# Necap2, Adaptin ear-binding coat-associated protein 2, Rattus norvegicus

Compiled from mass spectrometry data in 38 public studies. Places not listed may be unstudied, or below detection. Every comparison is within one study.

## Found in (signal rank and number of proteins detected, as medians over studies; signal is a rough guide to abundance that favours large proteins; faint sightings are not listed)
* NR8383 cells [no. 1000 of 3700 (2 studies, 920 to 1100)]
* spleen [no. 1000 of 2600 (1 study)]
* PC12 cells [no. 1500 of 3900 (1 study)]
* oligodendrocyte precursor cells [no. 1400 of 3400 (1 study)]
* thymus [no. 1600 of 3800 (1 study)]
* lung [no. 1900 of 5100 (3 studies, 1300 to 2600)]
* submandibular gland [no. 2000 of 4700 (1 study)]
* trigeminal ganglion [no. 2100 of 4800 (1 study)]
* bone marrow mesenchymal stromal cells [no. 2700 of 7300 (1 study)]
* astrocytes [no. 1900 of 3700 (1 study)]
* lateral septum [no. 2000 of 3800 (1 study)]
* glomerulus [no. 2600 of 6200 (1 study)]
* liver [no. 2300 of 4600 (3 studies, 1900 to 2700)]
* kidney [no. 2500 of 5100 (5 studies, 1800 to 3600)]
* neurointermediate lobe of pituitary [no. 3000 of 7400 (2 studies, 2800 to 3200)]
* kidney tubules [no. 2700 of 5900 (1 study)]
* testis [no. 2000 of 2900 (3 studies, 1900 to 3200)]
* cardiomyocytes [no. 2800 of 5500 (1 study)]
* spinal cord [no. 2800 of 5500 (4 studies, 2100 to 4700)]
* prostate [no. 2400 of 3900 (1 study)]
* frontal cortex [no. 2800 of 4800 (1 study)]
* hippocampus [no. 4000 of 8500 (2 studies, 3100 to 4900)]
* cerebellar white matter [no. 3100 of 4900 (1 study)]
* heart primordium [no. 3800 of 7200 (1 study)]
* heart [no. 3800 of 6500 (2 studies, 3500 to 4100)]
* nucleus accumbens [no. 3900 of 5900 (2 studies, 3000 to 4800)]
* primitive heart tube [no. 4800 of 7100 (1 study)]
* INS-1E cells [no. 6300 of 10000 (1 study)]

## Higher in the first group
* MCAO with 7 days reperfusion vs sham, in right cerebral cortex of adult rats: 2.2x (n=4)
* NHE6 knockout vs wild type, in hippocampus of 8.5-month-old male rats: 1.5x (n=7)

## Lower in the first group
* 7-day myotubes vs undifferentiated myoblasts, in membrane-enriched fraction of rat L6 myoblast cell line differentiated into myotubes: 1.4x (n=3)

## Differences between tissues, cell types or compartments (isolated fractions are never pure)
* cytoplasm vs total lysate, in Rattus norvegicus INS-1E cells: 1.7x higher (n=3)